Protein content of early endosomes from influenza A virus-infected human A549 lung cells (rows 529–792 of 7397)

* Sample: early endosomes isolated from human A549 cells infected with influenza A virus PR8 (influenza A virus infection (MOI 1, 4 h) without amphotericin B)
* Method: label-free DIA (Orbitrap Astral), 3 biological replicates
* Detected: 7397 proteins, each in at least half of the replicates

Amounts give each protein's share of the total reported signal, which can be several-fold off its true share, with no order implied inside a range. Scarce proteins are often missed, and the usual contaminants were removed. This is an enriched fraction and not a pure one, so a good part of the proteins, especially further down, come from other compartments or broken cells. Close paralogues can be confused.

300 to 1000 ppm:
* ABCC2 (ATP-binding cassette sub-family C member 2); usual location: apical cell membrane
* AGA (N(4)-(beta-N-acetylglucosaminyl)-L-asparaginase); usual location: lysosome
* ANXA5 (Annexin A5)
* ARCN1 (Coatomer subunit delta); usual location: cytoplasm and Golgi
* ARL1 (ADP-ribosylation factor-like protein 1); usual location: Golgi and membrane
* CAPNS1 (Calpain small subunit 1); usual location: cytoplasm and cell membrane
* CDH2 (Cadherin-2); usual location: cell membrane and sarcolemma
* CREG1 (Protein CREG1); usual location: secreted
* CTSZ (Cathepsin Z); usual location: lysosome
* DPYSL2 (Dihydropyrimidinase-related protein 2); usual location: cytoplasm and cytosol
* EEF1G (Elongation factor 1-gamma)
* ERGIC1 (Endoplasmic reticulum-Golgi intermediate compartment protein 1); usual location: endoplasmic reticulum and Golgi
* ETF1 (Eukaryotic peptide chain release factor subunit 1); usual location: cytoplasm
* FARP1 (FERM, ARHGEF and pleckstrin domain-containing protein 1); usual location: cell membrane and synapse
* FKBP15 (FK506-binding protein 15); usual location: cytoplasm and cell projection
* GGH (Gamma-glutamyl hydrolase); usual location: secreted and extracellular space
* GOLGA5 (Golgin subfamily A member 5); usual location: Golgi
* GPC1 (Glypican-1); usual location: cell membrane and endosome
* GRN (Progranulin); usual location: secreted and lysosome
* HS2ST1 (Heparan sulfate 2-O-sulfotransferase 1); usual location: Golgi
* KIRREL1 (Kin of IRRE-like protein 1); usual location: cell membrane
* LGALS7 (Galectin-7); usual location: cytoplasm and nucleus
* MYDGF (Myeloid-derived growth factor); usual location: secreted and endoplasmic reticulum
* NARS1 (Asparagine--tRNA ligase, cytoplasmic); usual location: cytoplasm
* PON2 (Serum paraoxonase/arylesterase 2); usual location: membrane
* PRXL2A (Peroxiredoxin-like 2A); usual location: cytoplasm and secreted
* RAN (GTP-binding nuclear protein Ran); usual location: nucleus and cytoplasm
* RPS18 (Small ribosomal subunit protein uS13); usual location: cytoplasm
* RUVBL1 (RuvB-like 1); usual location: nucleus and nucleoplasm
* SCP2 (Sterol carrier protein 2); usual location: peroxisome and cytoplasm
* STX10 (Syntaxin-10); usual location: Golgi
* SUCO (SUN domain-containing ossification factor); usual location: rough endoplasmic reticulum membrane
* TKT (Transketolase)
* TMBIM1 (Protein lifeguard 3); usual location: membrane and lysosome
* TSPAN6 (Tetraspanin-6); usual location: membrane
* TTYH3 (Protein tweety homolog 3); usual location: cell membrane
* TUBA4A (Tubulin alpha-4A chain); usual location: cytoplasm and cytoskeleton
* TUBB4A (Tubulin beta-4A chain); usual location: cytoplasm and cytoskeleton
* UBTD1 (Ubiquitin domain-containing protein 1)
* VMA21 (Vacuolar ATPase assembly integral membrane protein VMA21); usual location: endoplasmic reticulum and cytoplasmic vesicle

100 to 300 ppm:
* ABCA1 (Phospholipid-transporting ATPase ABCA1); usual location: cell membrane and endosome
* ABCA2 (ATP-binding cassette sub-family A member 2); usual location: endosome membrane and lysosome
* ABCB6 (ATP-binding cassette sub-family B member 6); usual location: cell membrane and mitochondrion
* ABHD12 (Lysophosphatidylserine lipase ABHD12); usual location: endoplasmic reticulum
* ABI1 (Abl interactor 1); usual location: cytoplasm and nucleus
* ACBD3 (Golgi resident protein GCP60); usual location: Golgi and mitochondrion
* ACP2 (Lysosomal acid phosphatase); usual location: lysosome
* ACTBL2 (Beta-actin-like protein 2); usual location: cytoplasm and cytoskeleton
* ADGRG1 (Adhesion G-protein coupled receptor G1); usual location: cell membrane and secreted
* ADGRG6 (Adhesion G-protein coupled receptor G6); usual location: cell membrane
* AGRN (Agrin); usual location: secreted and extracellular space
* AHCYL1 (S-adenosylhomocysteine hydrolase-like protein 1); usual location: endoplasmic reticulum and cytoplasm
* ANO6 (Anoctamin-6); usual location: cell membrane
* ANXA4 (Annexin A4); usual location: zymogen granule membrane
* AP1B1 (AP-1 complex subunit beta-1); usual location: Golgi and cytoplasmic vesicle
* APEX1 (DNA repair nuclease/redox regulator APEX1); usual location: nucleus and nucleolus
* ARG1 (Arginase-1); usual location: cytoplasm and cytoplasmic granule
* ARL6IP5 (PRA1 family protein 3); usual location: endoplasmic reticulum and cell membrane
* ARPC3 (Actin-related protein 2/3 complex subunit 3); usual location: cytoplasm and cytoskeleton
* ATL3 (Atlastin-3); usual location: endoplasmic reticulum
* ATP11C (Phospholipid-transporting ATPase IG); usual location: cell membrane and endoplasmic reticulum
* ATP5F1B (ATP synthase F(1) complex subunit beta, mitochondrial); usual location: mitochondrion
* B3GALT6 (Beta-1,3-galactosyltransferase 6); usual location: Golgi
* B4GALT5 (Beta-1,4-galactosyltransferase 5); usual location: Golgi
* B4GAT1 (Beta-1,4-glucuronyltransferase 1); usual location: Golgi
* BNIP1 (Vesicle transport protein SEC20); usual location: endoplasmic reticulum and mitochondrion
* BST1 (ADP-ribosyl cyclase/cyclic ADP-ribose hydrolase 2); usual location: cell membrane
* C1GALT1 (Glycoprotein-N-acetylgalactosamine 3-beta-galactosyltransferase 1); usual location: membrane
* CADM1 (Cell adhesion molecule 1); usual location: cell membrane and synapse
* CALM1/CALM2/CALM3 (Calmodulin-1); usual location: cytoplasm and cytoskeleton
* CAPZA1 (F-actin-capping protein subunit alpha-1); usual location: cytoplasm and cytoskeleton
* CCT8 (T-complex protein 1 subunit theta); usual location: cytoplasm and cytoskeleton
* CD81 (CD81 antigen); usual location: cell membrane and basolateral cell membrane
* CELSR1 (Cadherin EGF LAG seven-pass G-type receptor 1); usual location: cell membrane
* CISD2 (CDGSH iron-sulfur domain-containing protein 2); usual location: endoplasmic reticulum and mitochondrion
* CLCN7 (H(+)/Cl(-) exchange transporter 7); usual location: lysosome
* CLPTM1 (Putative lipid scramblase CLPTM1); usual location: membrane
* CLU (Clusterin); usual location: secreted and cytoplasm
* COPA (Coatomer subunit alpha); usual location: cytoplasm and Golgi
* CORO1C (Coronin-1C); usual location: cell membrane and cell projection
* COX5B (Cytochrome c oxidase subunit 5B, mitochondrial); usual location: mitochondrion
* CPLX2 (Complexin-2); usual location: cytoplasm and cytosol
* CPS1 (Carbamoyl-phosphate synthase [ammonia], mitochondrial); usual location: mitochondrion and nucleus
* CST3 (Cystatin-C); usual location: secreted
* CYBA (Cytochrome b-245 light chain); usual location: cell membrane
* CYFIP1 (Cytoplasmic FMR1-interacting protein 1); usual location: cytoplasm and perinuclear region
* DAGLB (Diacylglycerol lipase-beta); usual location: cell membrane
* DDRGK1 (DDRGK domain-containing protein 1); usual location: endoplasmic reticulum
* DDX3X (ATP-dependent RNA helicase DDX3X); usual location: cell membrane and nucleus
* DHCR7 (7-dehydrocholesterol reductase); usual location: endoplasmic reticulum
* DHX9 (ATP-dependent RNA helicase A); usual location: nucleus and nucleoplasm
* EFHD2 (EF-hand domain-containing protein D2); usual location: membrane raft
* EHBP1L1 (EH domain-binding protein 1-like protein 1); usual location: endosome
* EHD2 (EH domain-containing protein 2); usual location: cell membrane and membrane
* EIF2S1 (Eukaryotic translation initiation factor 2 subunit 1); usual location: cytoplasm and stress granule
* ELMOD2 (ELMO domain-containing protein 2)
* EMD (Emerin); usual location: nucleus
* EPHB2 (Ephrin type-B receptor 2); usual location: cell membrane and cell projection
* EPHB4 (Ephrin type-B receptor 4); usual location: cell membrane
* ERBIN (Erbin); usual location: cell junction and hemidesmosome
* ERGIC3 (Endoplasmic reticulum-Golgi intermediate compartment protein 3); usual location: endoplasmic reticulum and Golgi
* ERLIN1 (Erlin-1); usual location: endoplasmic reticulum
* ERMP1 (Endoplasmic reticulum metallopeptidase 1); usual location: endoplasmic reticulum
* FABP5 (Fatty acid-binding protein 5); usual location: cytoplasm and nucleus
* FAM3C (Protein FAM3C); usual location: secreted and cytoplasmic vesicle
* FAS (Tumor necrosis factor receptor superfamily member 6); usual location: cell membrane and membrane raft
* FAT1 (Protocadherin Fat 1); usual location: cell membrane and nucleus
* FDPS (Farnesyl pyrophosphate synthase); usual location: cytoplasm
* FKBP11 (Peptidyl-prolyl cis-trans isomerase FKBP11); usual location: membrane
* FLVCR1 (Choline/ethanolamine transporter FLVCR1); usual location: cell membrane and mitochondrion
* FMNL1 (Formin-like protein 1); usual location: cytoplasm and cell membrane
* FRMD8 (FERM domain-containing protein 8); usual location: cytoplasm and cytosol
* FUS (RNA-binding protein FUS); usual location: nucleus
* GLCE (D-glucuronyl C5-epimerase); usual location: Golgi
* GLT8D1 (Glycosyltransferase 8 domain-containing protein 1); usual location: membrane
* GULP1 (PTB domain-containing engulfment adapter protein 1); usual location: cytoplasm
* HFE (Hereditary hemochromatosis protein); usual location: cell membrane
* HK1 (Hexokinase-1); usual location: mitochondrion and cytoplasm
* HNRNPD (Heterogeneous nuclear ribonucleoprotein D0); usual location: nucleus and cytoplasm
* HSPA4 (Heat shock 70 kDa protein 4); usual location: cytoplasm
* HSPD1 (60 kDa heat shock protein, mitochondrial); usual location: mitochondrion
* HYOU1 (Hypoxia up-regulated protein 1); usual location: endoplasmic reticulum
* IARS1 (Isoleucine--tRNA ligase, cytoplasmic); usual location: cytoplasm and cytosol
* ICAM1 (Intercellular adhesion molecule 1); usual location: membrane
* IGF1R (Insulin-like growth factor 1 receptor); usual location: cell membrane
* IGF2R (Cation-independent mannose-6-phosphate receptor); usual location: Golgi and endosome membrane
* IGSF3 (Immunoglobulin superfamily member 3); usual location: membrane
* IKBIP (Inhibitor of nuclear factor kappa-B kinase-interacting protein); usual location: endoplasmic reticulum
* IST1 (IST1 homolog); usual location: cytoplasmic vesicle and cytoplasm
* KTN1 (Kinectin); usual location: endoplasmic reticulum
* LAMB1 (Laminin subunit beta-1); usual location: secreted and extracellular space
* LAPTM4A (Lysosomal-associated transmembrane protein 4A); usual location: endomembrane system
* LBR (Delta(14)-sterol reductase LBR); usual location: nucleus and endoplasmic reticulum
* LGALS1 (Galectin-1); usual location: secreted and extracellular space
* LIPA (Lysosomal acid lipase/cholesteryl ester hydrolase); usual location: lysosome
* LRP1 (Prolow-density lipoprotein receptor-related protein 1); usual location: cell membrane and membrane
* LRRC8A (Volume-regulated anion channel subunit LRRC8A); usual location: cell membrane and lysosome
* MACF1 (Microtubule-actin cross-linking factor 1, isoforms 1/2/3/4/5); usual location: cytoplasm and cytoskeleton
* MAN1B1 (Endoplasmic reticulum mannosyl-oligosaccharide 1,2-alpha-mannosidase); usual location: endoplasmic reticulum
* MAN2B1 (Lysosomal alpha-mannosidase); usual location: lysosome
* MAP7 (Ensconsin); usual location: cytoplasm and perinuclear region
* MARCKSL1 (MARCKS-related protein); usual location: cytoplasm and cytoskeleton
* MELTF (Melanotransferrin); usual location: cell membrane
* MGAT1 (Alpha-1,3-mannosyl-glycoprotein 2-beta-N-acetylglucosaminyltransferase); usual location: Golgi and cytoplasm
* MIF (Macrophage migration inhibitory factor); usual location: secreted and cytoplasm
* MLEC (Malectin); usual location: endoplasmic reticulum
* MMP15 (Matrix metalloproteinase-15); usual location: membrane
* MOGS (Mannosyl-oligosaccharide glucosidase); usual location: endoplasmic reticulum
* MYO1E (Unconventional myosin-Ie); usual location: cytoplasm and cytoskeleton
* NAGA (Alpha-N-acetylgalactosaminidase); usual location: lysosome
* NAXE (NAD(P)H-hydrate epimerase); usual location: mitochondrion and secreted
* NCEH1 (Neutral cholesterol ester hydrolase 1); usual location: cell membrane and microsome
* NECTIN2 (Nectin-2); usual location: cell membrane
* NEURL4 (Neuralized-like protein 4); usual location: cytoplasm and cytoskeleton
* NHERF2 (Na(+)/H(+) exchange regulatory cofactor NHE-RF2); usual location: endomembrane system and nucleus
* NIBAN2 (Protein Niban 2); usual location: cytoplasm and cytosol
* NPEPPS (Puromycin-sensitive aminopeptidase); usual location: cytoplasm and cytosol
* NRCAM (Neuronal cell adhesion molecule); usual location: cell membrane and cell projection
* NRP1 (Neuropilin-1); usual location: secreted and mitochondrion
* NTRK3 (NT-3 growth factor receptor); usual location: membrane
* NUMB (Protein numb homolog); usual location: cell membrane and endosome membrane
* OCLN (Occludin); usual location: cell membrane and cell junction
* PACSIN3 (Protein kinase C and casein kinase substrate in neurons protein 3); usual location: cytoplasm and cell membrane
* PALS1 (Protein PALS1); usual location: Golgi and cell membrane
* PEBP1 (Phosphatidylethanolamine-binding protein 1); usual location: cytoplasm
* PHB1 (Prohibitin 1); usual location: mitochondrion and nucleus
* PLAU (Urokinase-type plasminogen activator); usual location: secreted
* PLOD3 (Multifunctional procollagen lysine hydroxylase and glycosyltransferase LH3); usual location: rough endoplasmic reticulum and endoplasmic reticulum
* PLS1 (Plastin-1); usual location: cytoplasm and cell projection
* PPP1CA (Serine/threonine-protein phosphatase PP1-alpha catalytic subunit); usual location: cytoplasm and nucleus
* PRCP (Lysosomal Pro-X carboxypeptidase); usual location: lysosome
* PRDX6 (Peroxiredoxin-6); usual location: cytoplasm and lysosome
* PREB (Guanine nucleotide-exchange factor SEC12); usual location: endoplasmic reticulum and nucleus
* PRKDC (DNA-dependent protein kinase catalytic subunit); usual location: nucleus and nucleolus
* PSMC1 (26S proteasome regulatory subunit 4); usual location: cytoplasm and nucleus
* PSMC5 (26S proteasome regulatory subunit 8); usual location: cytoplasm and nucleus
* PSMD14 (26S proteasome non-ATPase regulatory subunit 14)
* PTPRK (Receptor-type tyrosine-protein phosphatase kappa); usual location: cell junction and adherens junction
* PYGL (Glycogen phosphorylase, liver form); usual location: cytoplasm and cytosol
* RAB23 (Ras-related protein Rab-23); usual location: cell membrane and cytoplasm
* RAB27B (Ras-related protein Rab-27B); usual location: membrane and late endosome
* RAB32 (Ras-related protein Rab-32); usual location: mitochondrion and cytoplasmic vesicle
* RAB5B (Ras-related protein Rab-5B); usual location: cell membrane and early endosome membrane
* RAB8A (Ras-related protein Rab-8A); usual location: cell membrane and Golgi
* RDH11 (Retinol dehydrogenase 11); usual location: endoplasmic reticulum
* RETREG3 (Reticulophagy regulator 3); usual location: endoplasmic reticulum
* RHOA (Transforming protein RhoA); usual location: cell membrane and cytoplasm
* ROBO1 (Roundabout homolog 1); usual location: cell membrane and cell projection
* RPL17 (Large ribosomal subunit protein uL22); usual location: cytoplasm
* RPL18A (Large ribosomal subunit protein eL20); usual location: cytoplasm
* RPL27A (Large ribosomal subunit protein uL15); usual location: cytoplasm
* RPL31 (Large ribosomal subunit protein eL31); usual location: cytoplasm
* RPL37A (Large ribosomal subunit protein eL43); usual location: cytoplasm
* RPL38 (Large ribosomal subunit protein eL38); usual location: cytoplasm
* RPL8 (Large ribosomal subunit protein uL2); usual location: cytoplasm
* RPS11 (Small ribosomal subunit protein uS17); usual location: cytoplasm and nucleus
* RPS15 (Small ribosomal subunit protein uS19); usual location: cytoplasm
* RPS2 (Small ribosomal subunit protein uS5); usual location: cytoplasm and nucleus
* RPS23 (Small ribosomal subunit protein uS12); usual location: cytoplasm and cytosol
* RSPRY1 (RING finger and SPRY domain-containing protein 1); usual location: secreted
* S100A8 (Protein S100-A8); usual location: secreted and cytoplasm
* S100A9 (Protein S100-A9); usual location: secreted and cytoplasm
* SACM1L (Phosphatidylinositol-3-phosphatase SAC1); usual location: endoplasmic reticulum and Golgi
* SCPEP1 (Retinoid-inducible serine carboxypeptidase); usual location: secreted
* SDC1 (Syndecan-1); usual location: membrane and secreted
* SDC4 (Syndecan-4); usual location: membrane and secreted
* SEC24C (Protein transport protein Sec24C); usual location: cytoplasmic vesicle and copii-coated vesicle membrane
* SEMA3C (Semaphorin-3C); usual location: secreted
* SERPINE2 (Glia-derived nexin); usual location: secreted and extracellular space
* SLC11A2 (Natural resistance-associated macrophage protein 2); usual location: early endosome membrane and apical cell membrane
* SLC12A4 (Solute carrier family 12 member 4); usual location: cell membrane
* SLC12A7 (Solute carrier family 12 member 7); usual location: cell membrane
* SLC15A4 (Solute carrier family 15 member 4); usual location: lysosome and endosome membrane
* SLC16A1 (Monocarboxylate transporter 1); usual location: cell membrane and basolateral cell membrane
* SLC16A6 (Monocarboxylate transporter 7); usual location: basolateral cell membrane
* SLC23A2 (Solute carrier family 23 member 2); usual location: cell membrane
* SLC25A5 (ADP/ATP translocase 2); usual location: mitochondrion and membrane
* SLC35E1 (Solute carrier family 35 member E1); usual location: membrane
* SLC37A3 (Sugar phosphate exchanger 3); usual location: endoplasmic reticulum and lysosome
* SLC38A2 (Sodium-coupled neutral amino acid symporter 2); usual location: cell membrane
* SLC44A1 (Choline transporter-like protein 1); usual location: cell membrane and mitochondrion
* SLC5A6 (Sodium-dependent multivitamin transporter); usual location: cell membrane and apical cell membrane
* SLC7A1 (High affinity cationic amino acid transporter 1); usual location: cell membrane
* SNRPD2 (Small nuclear ribonucleoprotein Sm D2); usual location: cytoplasm and cytosol
* SPAST (Spastin); usual location: membrane and endoplasmic reticulum
* SPNS1 (Protein spinster homolog 1); usual location: lysosome and mitochondrion
* SRPRA (Signal recognition particle receptor subunit alpha); usual location: endoplasmic reticulum
* SRSF1 (Serine/arginine-rich splicing factor 1); usual location: cytoplasm and nucleus
* ST13 (Hsc70-interacting protein); usual location: cytoplasm
* STT3A (Dolichyl-diphosphooligosaccharide--protein glycosyltransferase subunit STT3A); usual location: endoplasmic reticulum
* STT3B (Dolichyl-diphosphooligosaccharide--protein glycosyltransferase subunit STT3B); usual location: endoplasmic reticulum
* STUB1 (E3 ubiquitin-protein ligase CHIP); usual location: cytoplasm and nucleus
* STX6 (Syntaxin-6); usual location: Golgi and recycling endosome membrane
* STX8 (Syntaxin-8); usual location: membrane
* STXBP3 (Syntaxin-binding protein 3); usual location: cytoplasm and cytosol
* SUSD2 (Sushi domain-containing protein 2); usual location: cell membrane
* TALDO1 (Transaldolase); usual location: nucleus and cytoplasm
* TERF2IP (Telomeric repeat-binding factor 2-interacting protein 1); usual location: nucleus and cytoplasm
* TMCO1 (Calcium load-activated calcium channel); usual location: endoplasmic reticulum and Golgi
* TMED1 (Transmembrane emp24 domain-containing protein 1); usual location: cell membrane and endoplasmic reticulum
* TMEM192 (Transmembrane protein 192); usual location: lysosome and late endosome
* TMEM30A (Cell cycle control protein 50A); usual location: membrane and cell membrane
* TMEM51 (Transmembrane protein 51); usual location: membrane
* TMX3 (Protein disulfide-isomerase TMX3); usual location: endoplasmic reticulum
* TMX4 (Thioredoxin-related transmembrane protein 4); usual location: nucleus and endoplasmic reticulum
* TNS3 (Tensin-3); usual location: cell junction and focal adhesion
* TPM3 (Tropomyosin alpha-3 chain); usual location: cytoplasm and cytoskeleton
* TRIOBP (TRIO and F-actin-binding protein); usual location: nucleus and cytoplasm
* TUFM (Elongation factor Tu, mitochondrial); usual location: mitochondrion
* TXNDC12 (Thioredoxin domain-containing protein 12); usual location: endoplasmic reticulum
* TXNDC5 (Thioredoxin domain-containing protein 5); usual location: endoplasmic reticulum
* UGGT1 (UDP-glucose:glycoprotein glucosyltransferase 1); usual location: endoplasmic reticulum
* UGP2 (UTP--glucose-1-phosphate uridylyltransferase); usual location: cytoplasm
* VAMP7 (Vesicle-associated membrane protein 7); usual location: cytoplasmic vesicle and secretory vesicle membrane
* VANGL1 (Vang-like protein 1); usual location: cell membrane
* VCL (Vinculin); usual location: cell membrane and cell junction
* VCP (Transitional endoplasmic reticulum ATPase); usual location: cytoplasm and cytosol
* VPS35L (VPS35 endosomal protein-sorting factor-like); usual location: membrane and endosome
* WASHC5 (WASH complex subunit 5); usual location: cytoplasm and cytosol
* WDFY1 (WD repeat and FYVE domain-containing protein 1); usual location: early endosome
* YIPF5 (Protein YIPF5); usual location: endoplasmic reticulum and Golgi
* ZC3HAV1 (Zinc finger CCCH-type antiviral protein 1); usual location: cytoplasm and nucleus
* ZDHHC5 (Palmitoyltransferase ZDHHC5); usual location: cell membrane and synapse
* ZMPSTE24 (CAAX prenyl protease 1 homolog); usual location: endoplasmic reticulum and nucleus